Arabidopsis thaliana PIRL5 Plant intracellular Ras-group-related LRR protein 5 [Q5G5E0]

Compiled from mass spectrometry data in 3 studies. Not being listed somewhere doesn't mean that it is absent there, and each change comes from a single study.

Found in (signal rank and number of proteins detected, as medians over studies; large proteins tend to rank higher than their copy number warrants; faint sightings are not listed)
* seedling; no. 3400 of 5800 (1 study)

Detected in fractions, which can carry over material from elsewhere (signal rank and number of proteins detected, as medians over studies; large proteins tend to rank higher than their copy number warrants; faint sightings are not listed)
* root, plasma membrane; no. 840 of 4800 (1 study)

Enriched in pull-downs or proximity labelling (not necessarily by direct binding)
* streptavidin pull-downs from roots of Arabidopsis thaliana seedlings fed biotin | CASP1-TurboID vs cytosolic TurboID | 7.5× (n=3)